# ZNF546 – Zinc finger protein 546 in Homo sapiens [Q86UE3]

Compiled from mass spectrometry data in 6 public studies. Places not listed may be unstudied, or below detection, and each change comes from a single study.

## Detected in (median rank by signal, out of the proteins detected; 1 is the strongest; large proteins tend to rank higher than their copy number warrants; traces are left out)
NBL-S cells	rank 1100 of 3900 (1 study)
MFM223 and MDA-MB-231 cells	rank 3900 of 6900 (1 study)

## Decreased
human A375 melanoma cells; gemcitabine (20 nM, 24 h) vs untreated: 2x (n=3)
human MDA-MB-231 breast cancer cells; CD44 siRNA knockdown vs control: 1.4x (n=3)
human MDA-MB-231 breast cancer cells; palbociclib (7 days) vs DMSO, in serum-containing medium: 1.7x (n=2)
human MDA-MB-231 breast cancer cells; palbociclib (7 days) vs DMSO, serum-free medium for the last 24 h: 1.7x (n=3)

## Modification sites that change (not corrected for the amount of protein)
K635 ubiquitylation (diGly remnant) (Q86UE3): human HAP1 cells; GCN2 knockout vs AAVS1 control, both treated with azacytidine (4 h): 57x lower (n=3)